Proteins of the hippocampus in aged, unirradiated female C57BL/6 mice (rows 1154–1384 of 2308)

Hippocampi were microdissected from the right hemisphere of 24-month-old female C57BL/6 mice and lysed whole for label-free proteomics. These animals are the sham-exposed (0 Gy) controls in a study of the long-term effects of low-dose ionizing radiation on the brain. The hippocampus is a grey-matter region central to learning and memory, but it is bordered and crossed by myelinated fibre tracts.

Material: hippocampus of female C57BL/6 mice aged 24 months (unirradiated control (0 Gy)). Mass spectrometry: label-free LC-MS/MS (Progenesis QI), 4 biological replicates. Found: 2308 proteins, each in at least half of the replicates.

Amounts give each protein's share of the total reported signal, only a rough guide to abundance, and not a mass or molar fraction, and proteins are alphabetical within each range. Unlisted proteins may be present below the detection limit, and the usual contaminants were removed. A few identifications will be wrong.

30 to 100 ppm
3-ketoacyl-CoA thiolase A, peroxisomal (Acaa1a/Acaa1b); MGI Symbol (Acad8); Aggrecan core protein (Acan); Acyl-coenzyme A thioesterase 9, mitochondrial (Acot9/Acot10); Alpha-actinin-2 (Actn2); MGI Symbol (Adam11); Arf-GAP with dual PH domain-containing protein 2 (Adap2); Adenylate cyclase type 9 (Adcy9); ADP-ribosylhydrolase ARH1 (Adprh); Arf-GAP with GTPase, ANK repeat and PH domain-containing protein 1 (Agap1); 1-acyl-sn-glycerol-3-phosphate acyltransferase gamma (Agpat3); Alpha-2-HS-glycoprotein (Ahsg); Aldose reductase-related protein 2 (Akr1b8/Akr1b7); Aflatoxin B1 aldehyde reductase member 2 (Akr7a2); RAC-gamma serine/threonine-protein kinase (Akt3/Akt1/Rps6kb2); Aldehyde dehydrogenase, dimeric NADP-preferring (Aldh3a1); AMP deaminase 2 (Ampd2); Annexin A2 (Anxa2); AP-1 complex subunit mu-1 (Ap1m1); ADP-ribosylation factor 4 (Arf4); ADP-ribosylation factor-like protein 6-interacting protein 1 (Arl6ip1); cAMP-regulated phosphoprotein 19 (Arpp19); Outer mitochondrial transmembrane helix translocase (Atad1); MGI Symbol (Atp2b2); ATP synthase peripheral stalk subunit F6, mitochondrial (Atp5pf); Ataxin-10 (Atxn10); MGI Symbol (Auh); Large proline-rich protein BAG6 (Bag6); BAR/IMD domain-containing adapter protein 2 (Baiap2).
Bcl-2-like protein 13 (Bcl2l13); Transcription factor BTF3 homolog 4 (Btf3l4); Carbonic anhydrase-related protein (Ca8); Calcyclin-binding protein (Cacybp); Calumenin (Calu); Calcium/calmodulin-dependent protein kinase type II subunit gamma (Camk2g); Caskin-1 (Caskin1); Carboxylesterase 1C (Ces1c/Ces1d/Ces1); Charged multivesicular body protein 4b (Chmp4b); MGI Symbol (Clasp2); MGI Symbol (Clint1); Clusterin (Clu); Clavesin-1 (Clvs1/Clvs2); Citramalyl-CoA lyase, mitochondrial (Clybl); Calponin-3 (Cnn3); Protein canopy homolog 3 (Cnpy3); MGI Symbol (Copa); COP9 signalosome complex subunit 6 (Cops6); COP9 signalosome complex subunit 8 (Cops8); Coronin-7 (Coro7); Cytochrome c oxidase subunit 7A2-like, mitochondrial (Cox7a2l); Oxygen-dependent coproporphyrinogen-III oxidase, mitochondrial (Cpox); Carnitine O-acetyltransferase (Crat); MGI Symbol (Crmp1); Cullin-2 (Cul2); MGI Symbol (Cul5); NADH-cytochrome b5 reductase 1 (Cyb5r1); CYFIP-related Rac1 interactor A (Cyria); Aromatic-L-amino-acid decarboxylase (Ddc).
MGI Symbol (Ddx5); 2,4-dienoyl-CoA reductase [(3E)-enoyl-CoA-producing], mitochondrial (Decr1); Diacylglycerol kinase beta (Dgkb/Dgka); Dynamin-1-like protein (Dnm1l); Dipeptidyl peptidase 3 (Dpp3); Cytoplasmic dynein 1 intermediate chain 2 (Dync1i2); Protein EFR3 homolog B (Efr3b/Efr3a); Eukaryotic translation initiation factor 2 subunit 1 (Eif2s1); Eukaryotic translation initiation factor 3 subunit A (Eif3a); Eukaryotic translation initiation factor 3 subunit E (Eif3e); Eukaryotic translation initiation factor 3 subunit J-A (Eif3j1); Eukaryotic translation initiation factor 3 subunit L (Eif3l); Eukaryotic translation initiation factor 5 (Eif5); Enolase-phosphatase E1 (Enoph1); ENSMUSP00000123803; Ectonucleoside triphosphate diphosphohydrolase 2 (Entpd2); Mammalian ependymin-related protein 1 (Epdr1); Ephrin type-A receptor 4 (Epha4); Epoxide hydrolase 1 (Ephx1); Fatty-acid amide hydrolase 1 (Faah); Protein FAM162A (Fam162a); FERM, ARHGEF and pleckstrin domain-containing protein 1 (Farp1); Phenylalanine--tRNA ligase beta subunit (Farsb); F-box/LRR-repeat protein 16 (Fbxl16); Fermitin family homolog 2 (Fermt2); Fibronectin type III and SPRY domain-containing protein 1 (Fsd1); Gamma-aminobutyric acid receptor subunit alpha-1 (Gabra1/Gabra2/Gabra5); Gamma-aminobutyric acid receptor subunit beta-3 (Gabrb3); Glutamate--cysteine ligase catalytic subunit (Gclc).
Gamma-glutamylcyclotransferase (Ggct); PDZ domain-containing protein GIPC1 (Gipc1); Glutaredoxin-1 (Glrx); GMP reductase 1 (Gmpr); Guanine nucleotide-binding protein-like 1 (Gnl1); Golgi reassembly-stacking protein 2 (Gorasp2); Prosaposin receptor GPR37 (Gpr37); Metabotropic glutamate receptor 1 (Grm1); Glycogen synthase kinase-3 alpha (Gsk3a); Very-long-chain (3R)-3-hydroxyacyl-CoA dehydratase 3 (Hacd3); Potassium/sodium hyperpolarization-activated cyclic nucleotide-gated channel 1 (Hcn1); MGI Symbol (Hgs); Heterogeneous nuclear ribonucleoprotein A0 (Hnrnpa0); MGI Symbol (Hnrnpll); Hemopexin (Hpx); Interleukin enhancer-binding factor 2 (Ilf2); Inositol polyphosphate 1-phosphatase (Inpp1); Importin-7 (Ipo7/Ipo8); Integrin alpha-V (Itgav); Lysine--tRNA ligase (Kars1); Potassium voltage-gated channel subfamily A member 1 (Kcna1); ATP-sensitive inward rectifier potassium channel 10 (Kcnj10); Kinesin-like protein KIF2A (Kif2a); Kinesin-1 heavy chain (Kif5b); MGI Symbol (Klc1); Galectin-related protein (Lgalsl); Protein lin-7 homolog A (Lin7a/Lin7b); Lamin-B2 (Lmnb2); Alpha-2-macroglobulin receptor-associated protein (Lrpap1).
Cation-dependent mannose-6-phosphate receptor (M6pr); MGI Symbol (Mapk10); Microtubule-associated protein RP/EB family member 1 (Mapre1); Matrin-3 (Matr3); Methylcrotonoyl-CoA carboxylase subunit alpha, mitochondrial (Mccc1); Mitochondrial fission factor (Mff); Membrane protein MLC1 (Mlc1); Moesin (Msn); Monofunctional C1-tetrahydrofolate synthase, mitochondrial (Mthfd1l); NADH-ubiquinone oxidoreductase chain 4 (Mtnd4); NADH-ubiquinone oxidoreductase chain 5 (Mtnd5); Metaxin-2 (Mtx2); MGI Symbol (Myh10); Nascent polypeptide-associated complex subunit alpha (Naca); MGI Symbol (Ncoa6); N-terminal EF-hand calcium-binding protein 2 (Necab2); Neuroligin-2 (Nlgn2/Nlgn1); NmrA-like family domain-containing protein 1 (Nmral1); MGI Symbol (Nnt); MGI Symbol (Nptxr); UDP-N-acetylglucosamine--peptide N-acetylglucosaminyltransferase 110 kDa subunit (Ogt); Oxysterol-binding protein 1 (Osbp); Prenylcysteine oxidase 1 (Pcyox1); Ethanolamine-phosphate cytidylyltransferase (Pcyt2); 3',5'-cyclic-AMP phosphodiesterase 4A (Pde4a); Membrane-associated progesterone receptor component 2 (Pgrmc2); MGI Symbol (Pip5k1a); MGI Symbol (Plcb4); Inactive phospholipase C-like protein 1 (Plcl1).
Plexin-A3 (Plxna3); MGI Symbol (Pnp); Serine/threonine-protein phosphatase PP1-gamma catalytic subunit (Ppp1cc); Protein phosphatase 1 regulatory subunit 14A (Ppp1r14a); Protein phosphatase 1 regulatory subunit 1B (Ppp1r1b); Ribose-phosphate pyrophosphokinase 1 (Prps1/Ppp1r13b); Proline-rich transmembrane protein 3 (Prrt3); Proteasome subunit beta type-2 (Psmb2); 26S proteasome regulatory subunit 6A (Psmc3); 26S proteasome regulatory subunit 6B (Psmc4); 26S proteasome non-ATPase regulatory subunit 5 (Psmd5); 26S proteasome non-ATPase regulatory subunit 7 (Psmd7); MGI Symbol (Psme1); Receptor-type tyrosine-protein phosphatase F (Ptprf); MGI Symbol (Rabggta); Rap1 GTPase-activating protein 1 (Rap1gap); Ras-related protein Rap-2a (Rap2a); Arginine--tRNA ligase, cytoplasmic (Rars1/Tmc7); Reticulocalbin-2 (Rcn2); Retinol dehydrogenase 14 (Rdh14); Receptor expression-enhancing protein 2 (Reep2); Mitochondrial Rho GTPase 1 (Rhot1); Large ribosomal subunit protein uL16 (Rpl10/Rpl10l); MGI Symbol (Rpl10a); Large ribosomal subunit protein eL14 (Rpl14); Large ribosomal subunit protein uL23 (Rpl23a); Large ribosomal subunit protein eL30 (Rpl30); Large ribosomal subunit protein uL29 (Rpl35); Large ribosomal subunit protein eL33 (Rpl35a).
Large ribosomal subunit protein uL6 (Rpl9); Small ribosomal subunit protein uS17 (Rps11); MGI Symbol (Rps12); Small ribosomal subunit protein uS8 (Rps15a); Small ribosomal subunit protein uS9 (Rps16); Small ribosomal subunit protein eS17 (Rps17); Small ribosomal subunit protein uS12 (Rps23); Small ribosomal subunit protein eS6 (Rps6); Small ribosomal subunit protein eS7 (Rps7); SUMO-activating enzyme subunit 1 (Sae1); MGI Symbol (Sar1a); Small COPII coat GTPase SAR1B (Sar1b); Secretory carrier-associated membrane protein 3 (Scamp3); Lysosome membrane protein 2 (Scarb2); Saccharopine dehydrogenase-like oxidoreductase (Sccpdh); Sodium channel regulatory subunit beta-1 (Scn1b); Protein transport protein Sec61 subunit beta (Sec61b); Methanethiol oxidase (Selenbp1); Histone-lysine N-methyltransferase SETD7 (Setd7); MGI Symbol (Sf1); Small glutamine-rich tetratricopeptide repeat-containing protein beta (Sgtb); Endophilin-A2 (Sh3gl1); Mitochondrial adenyl nucleotide antiporter SLC25A25 (Slc25a25); Choline transporter-like protein 2 (Slc44a2); Large neutral amino acids transporter small subunit 2 (Slc7a8); Staphylococcal nuclease domain-containing protein 1 (Snd1); Sorting nexin-2 (Snx2); Superoxide dismutase [Cu-Zn] (Sod1); Sorbitol dehydrogenase (Sord).
SPARC-like protein 1 (Sparcl1); MGI Symbol (Srcin1); MGI Symbol (Srgap3); Serine/arginine-rich splicing factor 1 (Srsf1); Lupus La protein homolog (Ssb); Syntaxin-binding protein 1 (Stxbp1); MGI Symbol (Stxbp6); Succinate--CoA ligase [GDP-forming] subunit beta, mitochondrial (Suclg2); Synaptojanin-2-binding protein (Synj2bp); MGI Symbol (Syt2); TBC1 domain family member 24 (Tbc1d24); Tubulin-folding cofactor B (Tbcb); Serotransferrin (Tf/Inhca); Mitochondrial import inner membrane translocase subunit TIM44 (Timm44); Novel acetylcholine receptor chaperone (Tmem35a); Transmembrane protein 65 (Tmem65); Thioredoxin-related transmembrane protein 2 (Tmx2); Mitochondrial import receptor subunit TOM22 homolog (Tomm22); Mitochondrial import receptor subunit TOM40 homolog (Tomm40); SUMO-activating enzyme subunit 2 (Uba2); NEDD8-activating enzyme E1 catalytic subunit (Uba3); Ubiquitin-like modifier-activating enzyme 5 (Uba5); Ubiquitin-conjugating enzyme E2 variant 2 (Ube2v2/Ube2v1); UBX domain-containing protein 6 (Ubxn6); MGI Symbol (Usp9x); Valine--tRNA ligase (Vars1); Vacuolar protein sorting-associated protein VTA1 homolog (Vta1); MGI Symbol (Xpo1).